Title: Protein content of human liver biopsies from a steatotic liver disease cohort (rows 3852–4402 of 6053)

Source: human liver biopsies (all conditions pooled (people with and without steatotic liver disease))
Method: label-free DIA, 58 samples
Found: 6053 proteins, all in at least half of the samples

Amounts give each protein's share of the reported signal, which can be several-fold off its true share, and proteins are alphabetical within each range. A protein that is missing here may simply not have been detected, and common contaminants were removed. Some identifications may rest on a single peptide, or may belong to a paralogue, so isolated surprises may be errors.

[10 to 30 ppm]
gene_name,description
AAMP,Angio-associated migratory cell protein
ABCG8,ATP-binding cassette sub-family G member 8
ABHD2,Monoacylglycerol lipase ABHD2
ABHD5,1-acylglycerol-3-phosphate O-acyltransferase ABHD5
ABLIM1,Actin-binding LIM protein 1
ACP5,Tartrate-resistant acid phosphatase type 5
ACP6,Lysophosphatidic acid phosphatase type 6
ADPGK,ADP-dependent glucokinase
AFG2B,ATPase family gene 2 protein homolog B
AGO1,Protein argonaute-1
AIF1,Allograft inflammatory factor 1
AIP,AH receptor-interacting protein
AKAP17A,A-kinase anchor protein 17A
AKT1,RAC-alpha serine/threonine-protein kinase
AKT2,RAC-beta serine/threonine-protein kinase
ALDH1A3,Retinaldehyde dehydrogenase 3
ALG9,"Alpha-1,2-mannosyltransferase ALG9"
ANK3,Ankyrin-3
ANO10,Anoctamin-10
AP3D1,AP-3 complex subunit delta-1
AP3M2,AP-3 complex subunit mu-2
APBA1,Amyloid-beta A4 precursor protein-binding family A member 1
APOL1,Apolipoprotein L1
AQR,RNA helicase aquarius
ARFGAP1,ADP-ribosylation factor GTPase-activating protein 1
ARIH1,E3 ubiquitin-protein ligase ARIH1
ARPIN,Arpin
ARPP19,cAMP-regulated phosphoprotein 19
ASB9,Ankyrin repeat and SOCS box protein 9
ASCC1,Activating signal cointegrator 1 complex subunit 1
ASPA,Aspartoacylase
ATG7,Ubiquitin-like modifier-activating enzyme ATG7
ATP13A3,Polyamine-transporting ATPase 13A3
ATP2B1,Plasma membrane calcium-transporting ATPase 1
ATP6V0C,V-type proton ATPase 16 kDa proteolipid subunit c
ATP6V1D,V-type proton ATPase subunit D
ATPAF2,ATP synthase mitochondrial F1 complex assembly factor 2
ATXN10,Ataxin-10
BAG3,BAG family molecular chaperone regulator 3
BANF1,Barrier-to-autointegration factor
BCAP29,B-cell receptor-associated protein 29
BCAS2,Pre-mRNA-splicing factor SPF27
BCCIP,BRCA2 and CDKN1A-interacting protein
BCL2L1,Bcl-2-like protein 1
BET1,BET1 homolog
BIN2,Bridging integrator 2
BMP2K,BMP-2-inducible protein kinase
BOLA1,BolA-like protein 1
BORCS5,BLOC-1-related complex subunit 5
BPNT2,"Golgi-resident adenosine 3',5'-bisphosphate 3'-phosphatase"
BRIX1,Ribosome biogenesis protein BRX1 homolog
BST1,ADP-ribosyl cyclase/cyclic ADP-ribose hydrolase 2
BZW2,eIF5-mimic protein 1
C11orf98,Uncharacterized protein C11orf98
C18orf32,UPF0729 protein C18orf32
C2CD5,C2 domain-containing protein 5
C4BPB,C4b-binding protein beta chain
CA3,Carbonic anhydrase 3
CAMK2G,Calcium/calmodulin-dependent protein kinase type II subunit gamma
CARD19,Caspase recruitment domain-containing protein 19
CARM1,Histone-arginine methyltransferase CARM1
CASP4,Caspase-4
CASP8,Caspase-8
CAV2,Caveolin-2
CBX5,Chromobox protein homolog 5
CC2D1A,Coiled-coil and C2 domain-containing protein 1A
CCDC51,Mitochondrial potassium channel
CCDC6,Coiled-coil domain-containing protein 6
CCDC9,Coiled-coil domain-containing protein 9
CCNY,Cyclin-Y
CD2BP2,CD2 antigen cytoplasmic tail-binding protein 2
CD302,CD302 antigen
CD9,CD9 antigen
CDK11B/CDK11A,Cyclin-dependent kinase 11B
CDK3,Cyclin-dependent kinase 3
CEACAM1,Cell adhesion molecule CEACAM1
CEBPA,CCAAT/enhancer-binding protein alpha
CGNL1,Cingulin-like protein 1
CHCHD6,MICOS complex subunit MIC25
CHMP7,Charged multivesicular body protein 7
CHN2,Beta-chimaerin
CHP1,Calcineurin B homologous protein 1
CKAP5,Cytoskeleton-associated protein 5
CLC,Galectin-10
CLIP1,CAP-Gly domain-containing linker protein 1
CLRN3,Clarin-3
CMC2,COX assembly mitochondrial protein 2 homolog
CNOT2,CCR4-NOT transcription complex subunit 2
CNOT4,CCR4-NOT transcription complex subunit 4
COA6,Cytochrome c oxidase assembly factor 6 homolog
COBL,Protein cordon-bleu
COLEC11,Collectin-11
COMMD10,COMM domain-containing protein 10
COMMD5,COMM domain-containing protein 5
COMMD7,COMM domain-containing protein 7
COMMD9,COMM domain-containing protein 9
COPZ2,Coatomer subunit zeta-2
CPSF1,Cleavage and polyadenylation specificity factor subunit 1
CPSF6,Cleavage and polyadenylation specificity factor subunit 6
CRBN,Protein cereblon
CREB1,Cyclic AMP-responsive element-binding protein 1
CRELD2,Protein disulfide isomerase CRELD2
CRLS1,Cardiolipin synthase (CMP-forming)
CRTAP,Cartilage-associated protein
CSNK1A1,Casein kinase I isoform alpha
CSTF1,Cleavage stimulation factor subunit 1
CSTF3,Cleavage stimulation factor subunit 3
CYBA,Cytochrome b-245 light chain
CYGB,Cytoglobin
CYP4F22,Ultra-long-chain fatty acid omega-hydroxylase
DDC,Aromatic-L-amino-acid decarboxylase
DDX18,ATP-dependent RNA helicase DDX18
DDX19B,ATP-dependent RNA helicase DDX19B
DDX21,Nucleolar RNA helicase 2
DDX27,Probable ATP-dependent RNA helicase DDX27
DENND11,DENN domain-containing protein 11
DHRS11,Dehydrogenase/reductase SDR family member 11
DHRS7B,Dehydrogenase/reductase SDR family member 7B
DHX16,Pre-mRNA-splicing factor ATP-dependent RNA helicase DHX16
DHX30,ATP-dependent RNA helicase DHX30
DNAJB2,DnaJ homolog subfamily B member 2
DNAJC8,DnaJ homolog subfamily C member 8
DNM3,Dynamin-3
DPY19L1,Protein C-mannosyl-transferase DPY19L1
DTD1,D-aminoacyl-tRNA deacylase 1
DYM,Dymeclin
ECSIT,"Evolutionarily conserved signaling intermediate in Toll pathway, mitochondrial"
EDC4,Enhancer of mRNA-decapping protein 4
EFL1,Elongation factor-like GTPase 1
EFNB1,Ephrin-B1
EIF2B1,Translation initiation factor eIF2B subunit alpha
EIF2B2,Translation initiation factor eIF2B subunit beta
ELP2,Elongator complex protein 2
EMC7,Endoplasmic reticulum membrane protein complex subunit 7
EMC8,ER membrane protein complex subunit 8
EML1,Echinoderm microtubule-associated protein-like 1
EML3,Echinoderm microtubule-associated protein-like 3
ENTPD1,Ectonucleoside triphosphate diphosphohydrolase 1
EPB41L3,Band 4.1-like protein 3
EPM2AIP1,EPM2A-interacting protein 1
EPS8,Epidermal growth factor receptor kinase substrate 8
ERC1,ELKS/Rab6-interacting/CAST family member 1
ERGIC2,Endoplasmic reticulum-Golgi intermediate compartment protein 2
ERLEC1,Endoplasmic reticulum lectin 1
ESAM,Endothelial cell-selective adhesion molecule
EXOC1,Exocyst complex component 1
EXOC5,Exocyst complex component 5
EXOC7,Exocyst complex component 7
EXOSC1,Exosome complex component CSL4
FADS2,Acyl-CoA 6-desaturase
FAM185A,Protein FAM185A
FAM98C,Protein FAM98C
FASTKD2,"FAST kinase domain-containing protein 2, mitochondrial"
FBLN5,Fibulin-5
FBXO22,F-box only protein 22
FBXO3,F-box only protein 3
FDX2,"Ferredoxin-2, mitochondrial"
FETUB,Fetuin-B
FGL2,Fibroleukin
FNIP2,Folliculin-interacting protein 2
FRG1,Protein FRG1
FTO,Alpha-ketoglutarate-dependent dioxygenase FTO
FUCA2,Plasma alpha-L-fucosidase
FXR1,RNA-binding protein FXR1
FYTTD1,UAP56-interacting factor
G6PD,Glucose-6-phosphate 1-dehydrogenase
GADD45GIP1,Large ribosomal subunit protein mL64
GBF1,Golgi-specific brefeldin A-resistance guanine nucleotide exchange factor 1
GET4,Golgi to ER traffic protein 4 homolog
GFER,FAD-linked sulfhydryl oxidase ALR
GGA1,ADP-ribosylation factor-binding protein GGA1
GIGYF2,GRB10-interacting GYF protein 2
GIPC1,PDZ domain-containing protein GIPC1
GIT2,ARF GTPase-activating protein GIT2
GNG7,Guanine nucleotide-binding protein G(I)/G(S)/G(O) subunit gamma-7
GNPAT,Dihydroxyacetone phosphate acyltransferase
GOLIM4,Golgi integral membrane protein 4
GOLPH3,Golgi phosphoprotein 3
GOLPH3L,Golgi phosphoprotein 3-like
GPC6,Glypican-6
GPRC5C,G-protein coupled receptor family C group 5 member C
GSDMA,Gasdermin-A
GSPT2,Eukaryotic peptide chain release factor GTP-binding subunit ERF3B
GTPBP4,GTP-binding protein 4
GUCY1B1,Guanylate cyclase soluble subunit beta-1
GUF1,"Translation factor GUF1, mitochondrial"
H2BC11,Histone H2B type 1-J
H3-3A,Histone H3.3
HARS2,"Histidine--tRNA ligase, mitochondrial"
HAT1,Histone acetyltransferase type B catalytic subunit
HCCS,Holocytochrome c-type synthase
HEXIM1,Protein HEXIM1
HLA-DQB1,"HLA class II histocompatibility antigen, DQ beta 1 chain"
HOOK1,Protein Hook homolog 1
HPN,Serine protease hepsin
HSPA12B,Heat shock 70 kDa protein 12B
HVCN1,Voltage-gated hydrogen channel 1
IGBP1,Immunoglobulin-binding protein 1
IGFBP7,Insulin-like growth factor-binding protein 7
IGHV3-13,Immunoglobulin heavy variable 3-13
IGHV3-15,Immunoglobulin heavy variable 3-15
IGHV3-64D,Immunoglobulin heavy variable 3-64D
IGHV4-61/IGHV4-39/IGHV4-59/…,Immunoglobulin heavy variable 4-61
IGKV2-30,Immunoglobulin kappa variable 2-30
IGLV8-61,Immunoglobulin lambda variable 8-61
IKBKG,NF-kappa-B essential modulator
IMPA2,Inositol monophosphatase 2
INSR,Insulin receptor
IPO7,Importin-7
IPO9,Importin-9
IQSEC1,IQ motif and SEC7 domain-containing protein 1
IRF2BP1,Interferon regulatory factor 2-binding protein 1
IRF2BPL,Probable E3 ubiquitin-protein ligase IRF2BPL
ISCA1,"Iron-sulfur cluster assembly 1 homolog, mitochondrial"
ISCA2,"Iron-sulfur cluster assembly 2 homolog, mitochondrial"
ISCU,Iron-sulfur cluster assembly enzyme ISCU
ITCH,E3 ubiquitin-protein ligase Itchy homolog
ITGA2B,Integrin alpha-IIb
ITGA6,Integrin alpha-6
ITGAV,Integrin alpha-V
ITIH3,Inter-alpha-trypsin inhibitor heavy chain H3
ITPR1,"Inositol 1,4,5-trisphosphate-gated calcium channel ITPR1"
KANK1,KN motif and ankyrin repeat domain-containing protein 1
KDM4B,Lysine-specific demethylase 4B
KIF1C,Kinesin-like protein KIF1C
LAMTOR2,Ragulator complex protein LAMTOR2
LDLRAP1,Low density lipoprotein receptor adapter protein 1
LGALS9,Galectin-9
LILRB5,Leukocyte immunoglobulin-like receptor subfamily B member 5
LMCD1,LIM and cysteine-rich domains protein 1
LPIN1,Phosphatidate phosphatase LPIN1
LPIN2,Phosphatidate phosphatase LPIN2
LZTFL1,Leucine zipper transcription factor-like protein 1
MAD1L1,Mitotic spindle assembly checkpoint protein MAD1
MAP1S,Microtubule-associated protein 1S
MAP2K3,Dual specificity mitogen-activated protein kinase kinase 3
MAPRE2,Microtubule-associated protein RP/EB family member 2
MARS2,"Methionine--tRNA ligase, mitochondrial"
MBLAC2,Acyl-coenzyme A thioesterase MBLAC2
MCU,"Calcium uniporter protein, mitochondrial"
MED13,Mediator of RNA polymerase II transcription subunit 13
MFAP4,Microfibril-associated glycoprotein 4
MFF,Mitochondrial fission factor
MINK1,Misshapen-like kinase 1
MME,Neprilysin
MOB2,MOB kinase activator 2
MOCOS,Molybdenum cofactor sulfurase
MOCS3,Adenylyltransferase and sulfurtransferase MOCS3
MON2,Protein MON2 homolog
MPRIP,Myosin phosphatase Rho-interacting protein
MRE11,Double-strand break repair protein MRE11
MRPL1,Large ribosomal subunit protein uL1m
MRPL13,Large ribosomal subunit protein uL13m
MRPL16,Large ribosomal subunit protein uL16m
MRPL17,Large ribosomal subunit protein bL17m
MRPL48,Large ribosomal subunit protein mL48
MRPL50,Large ribosomal subunit protein mL50
MRPL54,Large ribosomal subunit protein mL54
MRPS10,Small ribosomal subunit protein uS10m
MRPS24,Small ribosomal subunit protein uS3m
MRPS25,Small ribosomal subunit protein mS25
MRPS27,Small ribosomal subunit protein mS27
MRPS30,Large ribosomal subunit protein mL65
MRPS31,Small ribosomal subunit protein mS31
MRPS5,Small ribosomal subunit protein uS5m
MSH2,DNA mismatch repair protein Msh2
MSI2,RNA-binding protein Musashi homolog 2
MTFR1L,Mitochondrial fission regulator 1-like
MTM1,Myotubularin
MTMR10,Myotubularin-related protein 10
MX1,Interferon-induced GTP-binding protein Mx1
MYBBP1A,Myb-binding protein 1A
MYH2,Myosin-2
MYO1E,Unconventional myosin-Ie
MYO1F,Unconventional myosin-If
NAA10,N-alpha-acetyltransferase 10
NADSYN1,Glutamine-dependent NAD(+) synthetase
NAT10,RNA cytidine acetyltransferase
NBEAL1,Neurobeachin-like protein 1
NCOA5,Nuclear receptor coactivator 5
NCOR1,Nuclear receptor corepressor 1
NDUFAF1,"Complex I intermediate-associated protein 30, mitochondrial"
NDUFAF2,NADH dehydrogenase [ubiquinone] 1 alpha subcomplex assembly factor 2
NDUFAF4,NADH dehydrogenase [ubiquinone] 1 alpha subcomplex assembly factor 4
NECAP1,Adaptin ear-binding coat-associated protein 1
NELFA,Negative elongation factor A
NFIB,Nuclear factor 1 B-type
NFU1,"NFU1 iron-sulfur cluster scaffold homolog, mitochondrial"
NGEF,Ephexin-1
NIFK,MKI67 FHA domain-interacting nucleolar phosphoprotein
NMI,N-myc-interactor
NMNAT1,Nicotinamide/nicotinic acid mononucleotide adenylyltransferase 1
NMT2,Glycylpeptide N-tetradecanoyltransferase 2
NOL3,Nucleolar protein 3
NOSIP,Nitric oxide synthase-interacting protein
NOSTRIN,Nostrin
NT5C2,Cytosolic purine 5'-nucleotidase
NUBP2,Cytosolic Fe-S cluster assembly factor NUBP2
NUDT12,NAD-capped RNA hydrolase NUDT12
NUFIP2,FMR1-interacting protein NUFIP2
NUP133,Nuclear pore complex protein Nup133
NUP153,Nuclear pore complex protein Nup153
NUP155,Nuclear pore complex protein Nup155
NUP43,Nucleoporin Nup43
NUP54,Nucleoporin p54
NUP58,Nucleoporin p58/p45
NUP62,Nuclear pore glycoprotein p62
NUP85,Nuclear pore complex protein Nup85
NUP98,Nuclear pore complex protein Nup98-Nup96
OARD1,ADP-ribose glycohydrolase OARD1
OAS1,2'-5'-oligoadenylate synthase 1
OCLN,Occludin
OGFOD2,2-oxoglutarate and iron-dependent oxygenase domain-containing protein 2
OGT,UDP-N-acetylglucosamine--peptide N-acetylglucosaminyltransferase 110 kDa subunit
OPTN,Optineurin
OSBPL8,Oxysterol-binding protein-related protein 8
OSBPL9,Oxysterol-binding protein-related protein 9
OSGEPL1,"tRNA N6-adenosine threonylcarbamoyltransferase, mitochondrial"
OTUD4,OTU domain-containing protein 4
OTUD6B,Deubiquitinase OTUD6B
OTUD7B,OTU domain-containing protein 7B
P4HA1,Prolyl 4-hydroxylase subunit alpha-1
PAAF1,Proteasomal ATPase-associated factor 1
PAK1,Serine/threonine-protein kinase PAK 1
PALLD,Palladin
PANK2,"Pantothenate kinase 2, mitochondrial"
PAPLN,Papilin
PARP12,Protein mono-ADP-ribosyltransferase PARP12
PARP4,Protein mono-ADP-ribosyltransferase PARP4
PDK1,"[Pyruvate dehydrogenase (acetyl-transferring)] kinase isozyme 1, mitochondrial"
PDS5A,Sister chromatid cohesion protein PDS5 homolog A
PDZD11,PDZ domain-containing protein 11
PEX6,Peroxisomal ATPase PEX6
PF4,Platelet factor 4
PFDN6,Prefoldin subunit 6
PGPEP1,Pyroglutamyl-peptidase 1
PHLDB2,Pleckstrin homology-like domain family B member 2
PIGR,Polymeric immunoglobulin receptor
PIGS,GPI-anchor transamidase component PIGS
PIGT,GPI-anchor transamidase component PIGT
PIK3C3,Phosphatidylinositol 3-kinase catalytic subunit type 3
PIK3R3,Phosphatidylinositol 3-kinase regulatory subunit gamma
PIK3R4,Phosphoinositide 3-kinase regulatory subunit 4
PISD,"Phosphatidylserine decarboxylase proenzyme, mitochondrial"
PLBD2,Putative phospholipase B-like 2
PLP2,Proteolipid protein 2
PLSCR1,Phospholipid scramblase 1
PLSCR4,Phospholipid scramblase 4
PLXNB1,Plexin-B1
PLXNB3,Plexin-B3
PNN,Pinin
PNPLA7,Patatin-like phospholipase domain-containing protein 7
PNPLA8,Calcium-independent phospholipase A2-gamma
POGLUT3,Protein O-glucosyltransferase 3
POLDIP3,Polymerase delta-interacting protein 3
POLR2B,DNA-directed RNA polymerase II subunit RPB2
POLR2C,DNA-directed RNA polymerase II subunit RPB3
POLR2F,"DNA-directed RNA polymerases I, II, and III subunit RPABC2"
PPFIA1,Liprin-alpha-1
PPIL4,Peptidyl-prolyl cis-trans isomerase-like 4
PPM1B,Protein phosphatase 1B
PPP1R14B,Protein phosphatase 1 regulatory subunit 14B
PPP2R1B,Serine/threonine-protein phosphatase 2A 65 kDa regulatory subunit A beta isoform
PPWD1,Peptidylprolyl isomerase domain and WD repeat-containing protein 1
PRCC,Proline-rich protein PRCC
PRG4,Proteoglycan 4
PRKAA2,5'-AMP-activated protein kinase catalytic subunit alpha-2
PRKCB,Protein kinase C beta type
PRKRA,Interferon-inducible double-stranded RNA-dependent protein kinase activator A
PRRC2C,Protein PRRC2C
PSME4,Proteasome activator complex subunit 4
PTEN,"Phosphatidylinositol 3,4,5-trisphosphate 3-phosphatase and dual-specificity protein phosphatase PTEN"
PTK2,Focal adhesion kinase 1
PTP4A2,Protein tyrosine phosphatase type IVA 2
PTPRD,Receptor-type tyrosine-protein phosphatase delta
PTS,6-pyruvoyl tetrahydrobiopterin synthase
PUDP,Pseudouridine-5'-phosphatase
PUM1,Pumilio homolog 1
PUS1,Pseudouridylate synthase 1 homolog
PWP1,Periodic tryptophan protein 1 homolog
QSOX1,Sulfhydryl oxidase 1
RAB12,Ras-related protein Rab-12
RAB3GAP1,Rab3 GTPase-activating protein catalytic subunit
RAB6C,Ras-related protein Rab-6C
RAD21,Double-strand-break repair protein rad21 homolog
RAE1,mRNA export factor RAE1
RBFOX2,RNA binding protein fox-1 homolog 2
RBM17,Splicing factor 45
RBM27,RNA-binding protein 27
RBM4,RNA-binding protein 4
RBM42,RNA-binding protein 42
RBM4B,RNA-binding protein 4B
RCN3,Reticulocalbin-3
RENBP,N-acylglucosamine 2-epimerase
RETN,Resistin
RETREG2,Reticulophagy regulator 2
RFC2,Replication factor C subunit 2
RFC4,Replication factor C subunit 4
RFT1,Man(5)GlcNAc(2)-PP-dolichol translocation protein RFT1
RIGI,Antiviral innate immune response receptor RIG-I
RNF181,E3 ubiquitin-protein ligase RNF181
RNF213,E3 ubiquitin-protein ligase RNF213
RNF7,RING-box protein 2
ROCK1,Rho-associated protein kinase 1
RRAGC,Ras-related GTP-binding protein C
RSPH3,Radial spoke head protein 3 homolog
RTN4IP1,"NAD(P)H oxidoreductase RTN4IP1, mitochondrial"
RTP3,Receptor-transporting protein 3
RUFY1,RUN and FYVE domain-containing protein 1
SART1,U4/U6.U5 tri-snRNP-associated protein 1
SGCD,Delta-sarcoglycan
SGPP1,Sphingosine-1-phosphate phosphatase 1
SGSH,N-sulphoglucosamine sulphohydrolase
SH3GLB2,Endophilin-B2
SH3KBP1,SH3 domain-containing kinase-binding protein 1
SIRT2,NAD-dependent protein deacetylase sirtuin-2
SLC10A1,Hepatic sodium/bile acid cotransporter
SLC12A2,Solute carrier family 12 member 2
SLC20A2,Sodium-dependent phosphate transporter 2
SLC26A1,Sulfate anion transporter 1
SLC30A9,"Proton-coupled zinc antiporter SLC30A9, mitochondrial"
SLC35B2,Adenosine 3'-phospho 5'-phosphosulfate transporter 1
SLC39A7,Zinc transporter SLC39A7
SLC44A1,Choline transporter-like protein 1
SLC46A3,Lysosomal proton-coupled steroid conjugate and bile acid symporter SLC46A3
SLC6A1,Sodium- and chloride-dependent GABA transporter 1
SLK,STE20-like serine/threonine-protein kinase
SMAD2,Mothers against decapentaplegic homolog 2
SMAP1,Stromal membrane-associated protein 1
SMARCA1,SWI/SNF-related matrix-associated actin-dependent regulator of chromatin subfamily A member 1
SMARCB1,SWI/SNF-related matrix-associated actin-dependent regulator of chromatin subfamily B member 1
SMARCC2,SWI/SNF complex subunit SMARCC2
SNW1,SNW domain-containing protein 1
SORL1,Sortilin-related receptor
SOWAHC,Ankyrin repeat domain-containing protein SOWAHC
SPG21,Maspardin
SPHK2,Sphingosine kinase 2
SPPL2A,Signal peptide peptidase-like 2A
SPTLC1,Serine palmitoyltransferase 1
SRRM1,Serine/arginine repetitive matrix protein 1
SRSF4,Serine/arginine-rich splicing factor 4
SSH3,Protein phosphatase Slingshot homolog 3
STAM,Signal transducing adapter molecule 1
STAP2,Signal-transducing adaptor protein 2
STAT6,Signal transducer and activator of transcription 6
STAU2,Double-stranded RNA-binding protein Staufen homolog 2
STK26,Serine/threonine-protein kinase 26
STRIP1,Striatin-interacting protein 1
STRN3,Striatin-3
STX18,Syntaxin-18
STX8,Syntaxin-8
STXBP2,Syntaxin-binding protein 2
SUMF1,Formylglycine-generating enzyme
SUPT4H1,Transcription elongation factor SPT4
SVIL,Supervillin
TAB1,TGF-beta-activated kinase 1 and MAP3K7-binding protein 1
TAF13,Transcription initiation factor TFIID subunit 13
TBC1D13,TBC1 domain family member 13
TBC1D23,TBC1 domain family member 23
TCAF1,TRPM8 channel-associated factor 1
TCIRG1,V-type proton ATPase 116 kDa subunit a 3
TDO2,"Tryptophan 2,3-dioxygenase"
TFB2M,"Dimethyladenosine transferase 2, mitochondrial"
TIMM10,Mitochondrial import inner membrane translocase subunit Tim10
TIMM9,Mitochondrial import inner membrane translocase subunit Tim9
TLR3,Toll-like receptor 3
TMEM115,Transmembrane protein 115
TMEM126B,"Complex I assembly factor TMEM126B, mitochondrial"
TMEM160,Transmembrane protein 160
TMEM263,Transmembrane protein 263
TMTC3,Protein O-mannosyl-transferase TMTC3
TNFAIP8L1,Tumor necrosis factor alpha-induced protein 8-like protein 1
TNS2,Tensin-2
TOP2B,DNA topoisomerase 2-beta
TOR1A,Torsin-1A
TPRG1L,Tumor protein p63-regulated gene 1-like protein
TRABD,TraB domain-containing protein
TRADD,Tumor necrosis factor receptor type 1-associated DEATH domain protein
TRAPPC2L,Trafficking protein particle complex subunit 2-like protein
TRAPPC8,Trafficking protein particle complex subunit 8
TRIM21,E3 ubiquitin-protein ligase TRIM21
TRIM56,E3 ubiquitin-protein ligase TRIM56
TTC39B,Tetratricopeptide repeat protein 39B
TUBB4A,Tubulin beta-4A chain
TXNDC15,Thioredoxin domain-containing protein 15
TXNRD3,Thioredoxin reductase 3
UACA,Uveal autoantigen with coiled-coil domains and ankyrin repeats
UBE2E3/UBE2E2,Ubiquitin-conjugating enzyme E2 E3
UBE2G2,Ubiquitin-conjugating enzyme E2 G2
UBE2H,Ubiquitin-conjugating enzyme E2 H
UBE2R2,Ubiquitin-conjugating enzyme E2 R2
UBL4A,Ubiquitin-like protein 4A
UBQLN4,Ubiquilin-4
UGT3A1,UDP-glucuronosyltransferase 3A1
UNG,Uracil-DNA glycosylase
UQCC1,Ubiquinol-cytochrome c reductase complex assembly factor 1
UQCC2,Ubiquinol-cytochrome c reductase complex assembly factor 2
USP8,Ubiquitin carboxyl-terminal hydrolase 8
VAMP7,Vesicle-associated membrane protein 7
VASP,Vasodilator-stimulated phosphoprotein
VPS11,Vacuolar protein sorting-associated protein 11 homolog
VPS13A,Intermembrane lipid transfer protein VPS13A
VPS16,Vacuolar protein sorting-associated protein 16 homolog
VPS37A,Vacuolar protein sorting-associated protein 37A
VPS53,Vacuolar protein sorting-associated protein 53 homolog
WDR13,WD repeat-containing protein 13
WDR44,WD repeat-containing protein 44
WDR91,WD repeat-containing protein 91
WNK1,Serine/threonine-protein kinase WNK1
XPOT,Exportin-T
XRCC1,DNA repair protein XRCC1
YBX3,Y-box-binding protein 3
YY1,Transcriptional repressor protein YY1
ZBTB25,Zinc finger and BTB domain-containing protein 25
ZC3H14,Zinc finger CCCH domain-containing protein 14
ZFR,Zinc finger RNA-binding protein
ZNF638,Zinc finger protein 638
ZW10,Centromere/kinetochore protein zw10 homolog

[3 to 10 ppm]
gene_name,protein
ACAP2,"Arf-GAP with coiled-coil, ANK repeat and PH domain-containing protein 2"
ALG3,"Dol-P-Man:Man(5)GlcNAc(2)-PP-Dol alpha-1,3-mannosyltransferase"
ALKBH7,"Alpha-ketoglutarate-dependent dioxygenase alkB homolog 7, mitochondrial"
COG4,Conserved oligomeric Golgi complex subunit 4
DNAJC7,DnaJ homolog subfamily C member 7
FAM210A,Protein FAM210A
FIP1L1,Pre-mRNA 3'-end-processing factor FIP1
GREB1,Protein GREB1
GTPBP1,GTP-binding protein 1
LUZP1,Leucine zipper protein 1
MAPK14,Mitogen-activated protein kinase 14
MCAM,Cell surface glycoprotein MUC18
MRPL10,Large ribosomal subunit protein uL10m
MYO9A,Unconventional myosin-IXa
NPTN,Neuroplastin
PAPOLA,Poly(A) polymerase alpha
PDK2,"[Pyruvate dehydrogenase (acetyl-transferring)] kinase isozyme 2, mitochondrial"
PELP1,"Proline-, glutamic acid- and leucine-rich protein 1"
PTPRA,Receptor-type tyrosine-protein phosphatase alpha
RABGAP1,Rab GTPase-activating protein 1
RBM15,RNA-binding protein 15
RBMS1,"RNA-binding motif, single-stranded-interacting protein 1"
RPP30,Ribonuclease P protein subunit p30
RRP9,U3 small nucleolar RNA-interacting protein 2
RRS1,Ribosome biogenesis regulatory protein homolog
SLC5A6,Sodium-dependent multivitamin transporter
TIMMDC1,"Complex I assembly factor TIMMDC1, mitochondrial"
TMBIM1,Protein lifeguard 3
TPRKB,EKC/KEOPS complex subunit TPRKB
TUT7,Terminal uridylyltransferase 7
UBE3C,Ubiquitin-protein ligase E3C
VPS51,Vacuolar protein sorting-associated protein 51 homolog
WASHC4,WASH complex subunit 4